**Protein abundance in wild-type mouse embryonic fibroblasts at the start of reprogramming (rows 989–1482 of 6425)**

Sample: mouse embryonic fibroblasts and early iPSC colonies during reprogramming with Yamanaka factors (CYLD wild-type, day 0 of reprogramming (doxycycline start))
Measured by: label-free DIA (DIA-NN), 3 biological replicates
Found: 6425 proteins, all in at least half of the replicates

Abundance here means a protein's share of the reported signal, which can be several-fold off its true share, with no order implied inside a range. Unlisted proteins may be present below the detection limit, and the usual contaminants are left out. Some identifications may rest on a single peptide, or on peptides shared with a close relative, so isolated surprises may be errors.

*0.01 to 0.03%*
Aacs – Acetoacetyl-CoA synthetase
Abce1 – ATP-binding cassette sub-family E member 1
Abcf1 – ATP-binding cassette sub-family F member 1
Abi1 – Abl interactor 1
Abraxas2 – BRISC complex subunit Abraxas 2
Acadm – Medium-chain specific acyl-CoA dehydrogenase, mitochondrial
Acbd3 – Golgi resident protein GCP60
Acsl4 – Long-chain-fatty-acid--CoA ligase 4
Adh5 – Alcohol dehydrogenase class-3
Adsl – Adenylosuccinate lyase
Agk – Acylglycerol kinase, mitochondrial
Ahcyl1 – S-adenosylhomocysteine hydrolase-like protein 1
Aifm1 – Apoptosis-inducing factor 1, mitochondrial
Aimp2 – Aminoacyl tRNA synthase complex-interacting multifunctional protein 2
Ak1 – Adenylate kinase isoenzyme 1
Akr1b7 – Aldo-keto reductase family 1 member B7
Akr1b8 – Aldose reductase-related protein 2
Aldh1a1/Aldh2/Aldh1b1 – Aldehyde dehydrogenase 1A1
Aldh1l2 – Mitochondrial 10-formyltetrahydrofolate dehydrogenase
Aldh2 – Aldehyde dehydrogenase, mitochondrial
Aldh7a1 – Alpha-aminoadipic semialdehyde dehydrogenase
Ampd2 – AMP deaminase 2
Anln – Anillin
Ap2a1/Ap2a2 – AP-2 complex subunit alpha-1
Api5 – Apoptosis inhibitor 5
Arcn1 – Coatomer subunit delta
Arhgap1 – Rho GTPase-activating protein 1
Arhgef2 – Rho guanine nucleotide exchange factor 2
Arl1 – ADP-ribosylation factor-like protein 1
Arl6ip1 – ADP-ribosylation factor-like protein 6-interacting protein 1
Arpc4 – Actin-related protein 2/3 complex subunit 4
Asah1 – Acid ceramidase
Asph – Aspartyl/asparaginyl beta-hydroxylase
Atl3 – Atlastin-3
Atp5f1e – ATP synthase F(1) complex subunit epsilon, mitochondrial
Atp6v1b2 – V-type proton ATPase subunit B, brain isoform
Atp6v1e1 – V-type proton ATPase subunit E 1
Atxn2l – Ataxin-2-like protein
B4galnt4 – N-acetyl-beta-glucosaminyl-glycoprotein 4-beta-N-acetylgalactosaminyltransferase 1
Bag6 – Large proline-rich protein BAG6
Basp1 – Brain acid soluble protein 1
Bysl – Bystin
Cad – Multifunctional protein CAD
Cap2 – Adenylyl cyclase-associated protein 2
Capza1 – F-actin-capping protein subunit alpha-1
Carhsp1 – Calcium-regulated heat stable protein 1
Cbx1 – Chromobox protein homolog 1
Ccn2 – CCN family member 2
Cdh11 – Cadherin-11
Cdipt – CDP-diacylglycerol--inositol 3-phosphatidyltransferase
Cers6 – Ceramide synthase 6
Cfl2 – Cofilin-2
Chchd5 – Coiled-coil-helix-coiled-coil-helix domain-containing protein 5
Chd4 – Chromodomain-helicase-DNA-binding protein 4
Chmp4b – Charged multivesicular body protein 4b
Cnpy2 – Protein canopy homolog 2
Comt – Catechol O-methyltransferase
Cpne3 – Copine-3
Cse1l – Exportin-2
Ctnna1 – Catenin alpha-1
Ctps1 – CTP synthase 1
Ctps2/Ctps1 – CTP synthase 2
Ctsa – Lysosomal protective protein
Ctsz – Cathepsin Z
Cul1 – Cullin-1
Cyb5b – Cytochrome b5 type B
Ddah1 – N(G),N(G)-dimethylarginine dimethylaminohydrolase 1
Ddx42 – ATP-dependent RNA helicase DDX42
Degs1 – Sphingolipid delta(4)-desaturase DES1
Dek – Protein DEK
Dhrs4 – Dehydrogenase/reductase SDR family member 4
Dis3 – Exosome complex exonuclease RRP44
Dld – Dihydrolipoyl dehydrogenase, mitochondrial
Dnajb11 – DnaJ homolog subfamily B member 11
Dnajb5/Dnajb4 – DnaJ homolog subfamily B member 5
Dnajc3 – DnaJ homolog subfamily C member 3
Dnajc8 – DnaJ homolog subfamily C member 8
Dnm1/Dnm2 – Dynamin-1
Dnpep – Aspartyl aminopeptidase
Dnttip2 – Deoxynucleotidyltransferase terminal-interacting protein 2
Dysf – Dysferlin
Edf1 – Endothelial differentiation-related factor 1
Eef1e1 – Eukaryotic translation elongation factor 1 epsilon-1
Eif1/Eif1b – Eukaryotic translation initiation factor 1
Eif5b – Eukaryotic translation initiation factor 5B
Eloa – Elongin-A
Emc1 – ER membrane protein complex subunit 1
Enam – Enamelin
Erlin2 – Erlin-2
Ero1a – ERO1-like protein alpha
Erp29 – Endoplasmic reticulum resident protein 29
Ewsr1 – RNA-binding protein EWS
Fads2 – Acyl-CoA 6-desaturase
Faf2 – FAS-associated factor 2
FAM120A – Constitutive coactivator of PPAR-gamma-like protein 1
Fat1 – FAT atypical cadherin 1
Fbll1 – RNA 2'-O-methyltransferase FBLL1
Fbn1/Fbn2 – Fibrillin-1
Fdps – Farnesyl pyrophosphate synthase
Fip1l1 – Pre-mRNA 3'-end-processing factor FIP1
Flot2 – Flotillin-2
G6pdx – Glucose-6-phosphate 1-dehydrogenase X
Gaa – Lysosomal alpha-glucosidase
Gale – UDP-glucose 4-epimerase
Gclm – Glutamate--cysteine ligase regulatory subunit
Gemin5 – Gem-associated protein 5
Gfm2 – Ribosome-releasing factor 2, mitochondrial
Gfus – GDP-L-fucose synthase
Glg1 – Golgi apparatus protein 1
Gls – Glutaminase kidney isoform, mitochondrial
Gnai3 – Guanine nucleotide-binding protein G(i) subunit alpha-3
Golga3 – Golgin subfamily A member 3
Gorasp1/Gorasp2 – Golgi reassembly-stacking protein 1
Gpx8 – Probable glutathione peroxidase 8
Gsk3b – Glycogen synthase kinase-3 beta
Gtpbp4 – GTP-binding protein 4
Gusb – Beta-glucuronidase
Hadhb – Trifunctional enzyme subunit beta, mitochondrial
Hexa – Beta-hexosaminidase subunit alpha
Hkdc1 – Hexokinase HKDC1
Hmgb3 – High mobility group protein B3
Hp1bp3 – Heterochromatin protein 1-binding protein 3
Huwe1 – E3 ubiquitin-protein ligase HUWE1
Ide – Insulin-degrading enzyme
Idh1 – Isocitrate dehydrogenase [NADP] cytoplasmic
Idh3b – Isocitrate dehydrogenase
Igfbp7 – Insulin-like growth factor-binding protein 7
Ilvbl – 2-hydroxyacyl-CoA lyase 2
Ipo4 – Importin-4
Itga11 – Integrin alpha-11
Itgav – Integrin alpha-V
Ivd – Isovaleryl-CoA dehydrogenase, mitochondrial
Kdsr – 3-ketodihydrosphingosine reductase
Kgd4 – Alpha-ketoglutarate dehydrogenase component 4
Kif2a – Kinesin-like protein KIF2A
Kif5b – Kinesin-1 heavy chain
Ktn1 – Kinectin
Lamc1 – Laminin subunit gamma-1
Larp1 – La-related protein 1
Lars1 – Leucine--tRNA ligase, cytoplasmic
Ldlr – Low-density lipoprotein receptor
Lgmn – Legumain
Lims1 – LIM and senescent cell antigen-like-containing domain protein 1
Lmo7 – LIM domain only 7
Lrpprc – Leucine-rich PPR motif-containing protein, mitochondrial
Lss – Lanosterol synthase
Ltbp1 – Latent-transforming growth factor beta-binding protein 1
Luzp1 – Leucine zipper protein 1
Lxn – Latexin
M6pr – Cation-dependent mannose-6-phosphate receptor
Map1s – Microtubule-associated protein 1S
Mapk1 – Mitogen-activated protein kinase 1
Mapk3 – Mitogen-activated protein kinase 3
Mcam – Cell surface glycoprotein MUC18
Mcm2 – DNA replication licensing factor MCM2
Mcm6 – DNA replication licensing factor MCM6
Mia3 – Transport and Golgi organization protein 1 homolog
Mix23 – Protein MIX23
Mmp14 – Matrix metalloproteinase-14
Mpp1 – 55 kDa erythrocyte membrane protein
Mrc2 – C-type mannose receptor 2
Mrpl14 – Large ribosomal subunit protein uL14m
Mrpl22 – Large ribosomal subunit protein uL22m
Mrpl33 – Large ribosomal subunit protein bL33m
Mrpl47 – Large ribosomal subunit protein uL29m
Mrps16 – Small ribosomal subunit protein bS16m
Mrps34 – Small ribosomal subunit protein mS34
Mrps5 – Small ribosomal subunit protein uS5m
Mta1/Mta3/Mta2 – Metastasis-associated protein MTA1
Mthfd1l – Monofunctional C1-tetrahydrofolate synthase, mitochondrial
Mtx1 – Metaxin-1
Mvp – Major vault protein
Myh14 – Myosin-14
Myo9b – Unconventional myosin-IXb
Mypn/Palld – Myopalladin
Naa15 – N-alpha-acetyltransferase 15, NatA auxiliary subunit
Napa – Alpha-soluble NSF attachment protein
Ncoa5 – Nuclear receptor coactivator 5
Ndufa7 – NADH dehydrogenase [ubiquinone] 1 alpha subcomplex subunit 7
Ndufb10 – NADH dehydrogenase [ubiquinone] 1 beta subcomplex subunit 10
Ndufb5 – NADH dehydrogenase [ubiquinone] 1 beta subcomplex subunit 5, mitochondrial
Ndufb9 – NADH dehydrogenase [ubiquinone] 1 beta subcomplex subunit 9
Ndufs1 – NADH-ubiquinone oxidoreductase 75 kDa subunit, mitochondrial
Ndufs4 – NADH dehydrogenase [ubiquinone] iron-sulfur protein 4, mitochondrial
Ndufv1 – NADH dehydrogenase [ubiquinone] flavoprotein 1, mitochondrial
Nepro – Nucleolus and neural progenitor protein
Niban1 – Protein Niban 1
Nid1 – Nidogen-1
Nipsnap2 – Protein NipSnap homolog 2
Nmt1 – Glycylpeptide N-tetradecanoyltransferase 1
Nnt – NAD(P) transhydrogenase, mitochondrial
Nqo1 – NAD(P)H dehydrogenase [quinone] 1
Nsf – Vesicle-fusing ATPase
Nsfl1c – NSFL1 cofactor p47
Nudcd2 – NudC domain-containing protein 2
Nup155 – Nuclear pore complex protein Nup155
Nup214 – Nuclear pore complex protein Nup214
Nup35 – Nucleoporin NUP35
Nup50 – Nuclear pore complex protein Nup50
Nup93 – Nuclear pore complex protein Nup93
Ociad1 – OCIA domain-containing protein 1
Ogdh – 2-oxoglutarate dehydrogenase complex component E1
Ola1 – Obg-like ATPase 1
Otub1 – Ubiquitin thioesterase OTUB1
Pafah1b2 – Platelet-activating factor acetylhydrolase IB subunit alpha2
Pak1ip1 – p21-activated protein kinase-interacting protein 1
Parp1 – Poly [ADP-ribose] polymerase 1
Pcmt1 – Protein-L-isoaspartate(D-aspartate) O-methyltransferase
Pcna – Proliferating cell nuclear antigen
Pcolce – Procollagen C-endopeptidase enhancer 1
Pdcl3 – Phosducin-like protein 3
Pdia5 – Protein disulfide-isomerase A5
Pds5b – Sister chromatid cohesion protein PDS5 homolog B
Pdxdc1 – Pyridoxal-dependent decarboxylase domain-containing protein 1
Pes1 – Pescadillo homolog
Picalm – Phosphatidylinositol-binding clathrin assembly protein
Pigt – GPI-anchor transamidase component PIGT
Plaur – Urokinase plasminogen activator surface receptor
Plcb3 – 1-phosphatidylinositol 4,5-bisphosphate phosphodiesterase beta-3
Plod2 – Procollagen-lysine,2-oxoglutarate 5-dioxygenase 2
Plod3 – Multifunctional procollagen lysine hydroxylase and glycosyltransferase LH3
Plpbp – Pyridoxal phosphate homeostasis protein
Plpp1 – Phospholipid phosphatase 1
Plxnb2 – Plexin-B2
Pnn – Pinin
Pno1 – RNA-binding protein PNO1
Pnp – Purine nucleoside phosphorylase
Poglut2 – Protein O-glucosyltransferase 2
Poldip3 – Polymerase delta-interacting protein 3
Pom121 – Nuclear envelope pore membrane protein POM 121
Ppic – Peptidyl-prolyl cis-trans isomerase C
Ppp2r2a – Serine/threonine-protein phosphatase 2A 55 kDa regulatory subunit B alpha isoform
Prmt5 – Protein arginine N-methyltransferase 5
Prpf3 – U4/U6 small nuclear ribonucleoprotein Prp3
Prpf8 – Pre-mRNA-processing-splicing factor 8
Prss23 – Serine protease 23
Prss56 – Serine protease 56
Prune2 – Protein prune homolog 2
Psma2 – Proteasome subunit alpha type-2
Psmb2 – Proteasome subunit beta type-2
Psmb4 – Proteasome subunit beta type-4
Psmb7 – Proteasome subunit beta type-7
Psmc4/Psmc1/Psmc5 – 26S proteasome regulatory subunit 6B
Psmc5 – 26S proteasome regulatory subunit 8
Psmd13 – 26S proteasome non-ATPase regulatory subunit 13
Psmd3 – 26S proteasome non-ATPase regulatory subunit 3
Psme2 – Proteasome activator complex subunit 2
Psme3 – Proteasome activator complex subunit 3
Pspc1 – Paraspeckle component 1
Ptgr1 – Prostaglandin reductase 1
Ptgr3 – Prostaglandin reductase-3
Pttg1ip – Pituitary tumor-transforming gene 1 protein-interacting protein
Pus7 – Pseudouridylate synthase 7 homolog
Pycr2/Pycr1 – Pyrroline-5-carboxylate reductase 2
Pygb – Glycogen phosphorylase, brain form
Q8CDN1 – Uncharacterized protein C3orf20 homolog
Rab10 – Ras-related protein Rab-10
Rab34 – Ras-related protein Rab-34
Rab35 – Ras-related protein Rab-35
Rab3d/Rab8a/Rab8b/… – Ras-related protein Rab-3D
Rad23a/Rad23b – UV excision repair protein RAD23 homolog A
Rae1 – mRNA export factor
Ranbp2 – E3 SUMO-protein ligase RanBP2
Raver1 – Ribonucleoprotein PTB-binding 1
Rbm28 – RNA-binding protein 28
Rcn2 – Reticulocalbin-2
Rdh11 – Retinol dehydrogenase 11
Rdx – Radixin
Rfc3 – Replication factor C subunit 3
Rhog – Rho-related GTP-binding protein RhoG
Rhot1 – Mitochondrial Rho GTPase 1
Riox2 – Ribosomal oxygenase 2
Rnpep – Aminopeptidase B
Rnps1 – RNA-binding protein with serine-rich domain 1
Rpl22l1 – Ribosomal protein eL22-like 1
Rras2 – Ras-related protein R-Ras2
Rsu1 – Ras suppressor protein 1
Sacm1l – Phosphatidylinositol-3-phosphatase SAC1
Sacs – Sacsin
Sae1 – SUMO-activating enzyme subunit 1
Samm50 – Sorting and assembly machinery component 50 homolog
Sar1b – Small COPII coat GTPase SAR1B
Sarnp – SAP domain-containing ribonucleoprotein
Sdf2l1 – Stromal cell-derived factor 2-like protein 1
Sec22b – Vesicle-trafficking protein SEC22b
Sec24b – Sec24-related gene family, member B (S. cerevisiae)
Sec24d – Sec24-related gene family, member D (S. cerevisiae)
Selenos – Selenoprotein S
Serpine1 – Plasminogen activator inhibitor 1
Sf3a1 – Splicing factor 3A subunit 1
Slc25a11 – Mitochondrial 2-oxoglutarate/malate carrier protein
Slc27a4 – Long-chain fatty acid transport protein 4
Slc35e3 – Solute carrier family 35 member E3
Slc3a2 – Amino acid transporter heavy chain SLC3A2
Slc44a2 – Choline transporter-like protein 2
Slc6a6 – Sodium- and chloride-dependent taurine transporter
Slk – STE20-like serine/threonine-protein kinase
Smarca5 – SWI/SNF-related matrix-associated actin-dependent regulator of chromatin subfamily A member 5
Smarcc2 – SWI/SNF complex subunit SMARCC2
Snrnp27 – U4/U6.U5 small nuclear ribonucleoprotein 27 kDa protein
Snrpa – U1 small nuclear ribonucleoprotein A
Snw1 – SNW domain-containing protein 1
Snx12 – Sorting nexin-12
Snx8 – Sorting nexin-8
Sod2 – Superoxide dismutase [Mn], mitochondrial
Sorbs3 – Vinexin
Spcs2 – Signal peptidase complex subunit 2
Srm – Spermidine synthase
Srp54 – Signal recognition particle subunit SRP54
Srp68 – Signal recognition particle subunit SRP68
Srsf5/Srsf6/Srsf4 – Serine/arginine-rich splicing factor 5
Srsf6 – Serine/arginine-rich splicing factor 6
Ssu72 – RNA polymerase II subunit A C-terminal domain phosphatase SSU72
Stx12 – Syntaxin-12
Stx18 – Syntaxin-18
Sugt1 – Protein SGT1 homolog
Syne1 – Nesprin-1
Sypl1 – Synaptophysin-like protein 1
Taf15 – TAF15 RNA polymerase II, TATA box binding protein (TBP)-associated factor
Tars1 – Threonine--tRNA ligase 1, cytoplasmic
Tbc1d9b – TBC1 domain family member 9B
Tbl3 – Transducin beta-like protein 3
Tcerg1 – Transcription elongation regulator 1
Tex10 – Testis-expressed protein 10
Tfg – TFG protein
Thoc3 – THO complex subunit 3
Tia1/Tial1 – Cytotoxic granule associated RNA binding protein TIA1
Timp2 – Metalloproteinase inhibitor 2
Tmco1 – Calcium load-activated calcium channel
Tmed4/Tmed9 – Transmembrane emp24 domain-containing protein 4
Tmem109 – Voltage-gated monoatomic cation channel TMEM109
Tmem165 – Putative divalent cation/proton antiporter TMEM165
Tmem254 – Transmembrane protein 254
Tmx3 – Protein disulfide-isomerase TMX3
Tnc – Tenascin
Tnpo2 – Transportin-2
Tomm22 – Mitochondrial import receptor subunit TOM22 homolog
Tor1aip1 – Torsin-1A-interacting protein 1
Tsc22d2 – TSC22 domain family protein 2
Ttc38 – Tetratricopeptide repeat protein 38
Tubb2a – Tubulin beta-2A chain
Txnl1 – Thioredoxin-like protein 1
Tyms – Thymidylate synthase
U2af1 – Splicing factor U2AF 35 kDa subunit
Uba3 – NEDD8-activating enzyme E1 catalytic subunit
Ubap2l – Ubiquitin-associated protein 2-like
Ubr4 – E3 ubiquitin-protein ligase UBR4
Unc45a – Protein unc-45 homolog A
Upf1 – Regulator of nonsense transcripts 1
Usp7 – Ubiquitin carboxyl-terminal hydrolase 7
Utp18 – U3 small nucleolar RNA-associated protein 18 homolog
Vasp – Vasodilator-stimulated phosphoprotein
Vcam1 – Vascular cell adhesion protein 1
Wdr43 – WD repeat-containing protein 43
Wnk1 – Serine/threonine-protein kinase WNK1
Yars1 – Tyrosine--tRNA ligase, cytoplasmic
Ybx3 – Y-box-binding protein 3
Yif1b – Protein YIF1B
Yme1l1 – ATP-dependent zinc metalloprotease YME1L1
Ythdf2 – YTH domain-containing family protein 2
Zc3h15 – Zinc finger CCCH domain-containing protein 15
Znf622 – Cytoplasmic 60S subunit biogenesis factor ZNF622

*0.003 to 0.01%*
Abcb1b – ATP-dependent translocase ABCB1
Abcf2 – ATP-binding cassette sub-family F member 2
Acaca – Acetyl-CoA carboxylase 1
Adnp – Activity-dependent neuroprotector homeobox protein
Ahcyl2/Ahcyl1 – Putative adenosylhomocysteinase 3
Ahsa1 – Activator of 90 kDa heat shock protein ATPase homolog 1
Ankrd17 – Ankyrin repeat domain-containing protein 17
Ap1m1 – AP-1 complex subunit mu-1
Apex1 – DNA repair nuclease/redox regulator APEX1
Arl8b – ADP-ribosylation factor-like protein 8B
Arpp19 – cAMP-regulated phosphoprotein 19
Atad3a – ATPase family AAA domain-containing protein 3A
Atp2b1/Atp2b4 – Plasma membrane calcium-transporting ATPase 1
Atp5pf – ATP synthase peripheral stalk subunit F6, mitochondrial
Bcat2 – Branched-chain-amino-acid aminotransferase, mitochondrial
Bms1 – BMS1 homolog, ribosome assembly protein (Yeast)
Bpnt1 – 3'(2'),5'-bisphosphate nucleotidase 1
C4b – Complement C4-B
Camsap1 – Calmodulin-regulated spectrin-associated protein 1
Cdkn1a – Cyclin-dependent kinase inhibitor 1
Cep192 – Centrosomal protein 192
Chordc1 – Cysteine and histidine-rich domain-containing protein 1
Cisd1 – CDGSH iron-sulfur domain-containing protein 1
Clpp – ATP-dependent Clp protease proteolytic subunit, mitochondrial
Cndp2 – Cytosolic non-specific dipeptidase
Cnot1 – CCR4-NOT transcription complex subunit 1
Cyc1 – Cytochrome c1, heme protein, mitochondrial
Cyp51a1 – Lanosterol 14-alpha demethylase
Dbnl – Drebrin-like protein
Dctn1 – Dynactin subunit 1
Ddr2 – Discoidin domain-containing receptor 2
Ddx19a – ATP-dependent RNA helicase DDX19A
Dlgap4 – Disks large-associated protein 4
Dnajc25 – DnaJ homolog subfamily C member 25
Ehbp1l1 – EH domain-binding protein 1-like protein 1
Eif2a – Eukaryotic translation initiation factor 2A
Eif2b3 – Eukaryotic translation initiation factor 2B, subunit 3
Ercc6l – DNA excision repair protein ERCC-6-like
Ethe1 – Persulfide dioxygenase ETHE1, mitochondrial
Exosc5 – Exosome complex component RRP46
F3 – Tissue factor
Fam114a1 – Protein Noxp20
Farp1 – FERM, ARHGEF and pleckstrin domain-containing protein 1
Ftsj3 – pre-rRNA 2'-O-ribose RNA methyltransferase FTSJ3
Gclc – Glutamate--cysteine ligase catalytic subunit
Gcnt1 – Beta-1,3-galactosyl-O-glycosyl-glycoprotein beta-1,6-N-acetylglucosaminyltransferase
Get3 – ATPase GET3
Gnai2 – Guanine nucleotide-binding protein G(i) subunit alpha-2
Gsta4 – Glutathione S-transferase A4
Hint1 – Adenosine 5'-monophosphoramidase HINT1
Hmgn1 – Non-histone chromosomal protein HMG-14
Ilk – Scaffold protein ILK
Incenp – Inner centromere protein
Kirrel1 – Kin of IRRE-like protein 1
Kpna1 – Importin subunit alpha-5
Las1l – Ribosomal biogenesis protein LAS1L
Lin7c – Protein lin-7 homolog C
Lnpk – Endoplasmic reticulum junction formation protein lunapark
Lsm6 – U6 snRNA-associated Sm-like protein LSm6
Lta4h – Leukotriene A-4 hydrolase
Macroh2a2/Macroh2a1 – Core histone macro-H2A.2
Maoa – Amine oxidase [flavin-containing] A
Map2k4 – Dual specificity mitogen-activated protein kinase kinase 4
Metap1 – Methionine aminopeptidase 1
Mgat1 – Alpha-1,3-mannosyl-glycoprotein 2-beta-N-acetylglucosaminyltransferase
Mrpl39 – Large ribosomal subunit protein mL39
Mrto4 – mRNA turnover protein 4 homolog
Mtrex – Exosome RNA helicase MTR4
Ncbp1 – Nuclear cap-binding protein subunit 1
Ndufv2 – NADH dehydrogenase [ubiquinone] flavoprotein 2, mitochondrial
Nedd8 – Ubiquitin-like protein NEDD8
Npepps – Puromycin-sensitive aminopeptidase
Nsdhl – Sterol-4-alpha-carboxylate 3-dehydrogenase, decarboxylating
Nt5c – 5'(3')-deoxyribonucleotidase, cytosolic type
Nudc – Nuclear migration protein nudC
Nudcd1 – NudC domain-containing protein 1
Nup153 – Nuclear pore complex protein Nup153
Nup98 – Nuclear pore complex protein Nup98-Nup96
Oga – Protein O-GlcNAcase
Pacsin2 – Protein kinase C and casein kinase substrate in neurons protein 2
Pak3/Pak2 – Serine/threonine-protein kinase PAK 3
Pcdhga10 – Protocadherin gamma subfamily A, 7
Pgm1 – Phosphoglucomutase-1
Phldb2 – Pleckstrin homology-like domain family B member 2
Plaa – Phospholipase A-2-activating protein
Pmm2 – Phosphomannomutase 2
Pnpla8 – Calcium-independent phospholipase A2-gamma
Ppp1r10 – Serine/threonine-protein phosphatase 1 regulatory subunit 10
Prkdc – DNA-dependent protein kinase catalytic subunit
Prps2 – Ribose-phosphate pyrophosphokinase 2
Prpsap2/Prpsap1 – Phosphoribosyl pyrophosphate synthase-associated protein 2
Rala – Ras-related protein Ral-A
Ranbp3 – Ran-binding protein 3
Rbfox2 – RNA binding protein fox-1 homolog 2
Rbm22 – Pre-mRNA-splicing factor RBM22
Rexo4 – RNA exonuclease 4
Ripk3 – Receptor-interacting serine/threonine-protein kinase 3
Ripor1 – Rho family-interacting cell polarization regulator 1
Rpap2 – Putative RNA polymerase II subunit B1 CTD phosphatase Rpap2
Rraga – Ras-related GTP-binding protein A
RtcA – RNA 3'-terminal phosphate cyclase
Sbds – Ribosome maturation protein SBDS
Sec24c – Sec24-related gene family, member C (S. cerevisiae)
Septin5 – Septin-5
Serf2 – Small EDRK-rich factor 2
Serpinb9b – R86
Sf3a3 – Splicing factor 3A subunit 3
Slc30a7 – Zinc transporter 7
Slit3 – Slit homolog 3 protein
Smc4 – Structural maintenance of chromosomes protein 4
Spr – Sepiapterin reductase
Sqstm1 – Sequestosome-1
Stt3a – Dolichyl-diphosphooligosaccharide--protein glycosyltransferase subunit STT3A
Suclg1 – Succinate--CoA ligase [ADP/GDP-forming] subunit alpha, mitochondrial
Sumo1 – Small ubiquitin-related modifier 1
Sympk – Symplekin
Timp3 – Metalloproteinase inhibitor 3
Tmed7 – Transmembrane p24-trafficking protein 7
Tmem33 – Transmembrane protein 33
Tmod3 – Tropomodulin-3
Tns3 – Tensin-3
Trim16 – Tripartite motif-containing protein 16
Trim35 – E3 ubiquitin-protein ligase TRIM35
Tsn – Translin
Txlna – Alpha-taxilin
Txndc17 – Thioredoxin domain-containing protein 17
Uba6 – Ubiquitin-like modifier-activating enzyme 6
Ube2j1 – Ubiquitin-conjugating enzyme E2 J1
Ubtf – Nucleolar transcription factor 1
Umps – Uridine 5'-monophosphate synthase
Usp15 – Ubiquitin carboxyl-terminal hydrolase 15
Zranb2 – Zinc finger Ran-binding domain-containing protein 2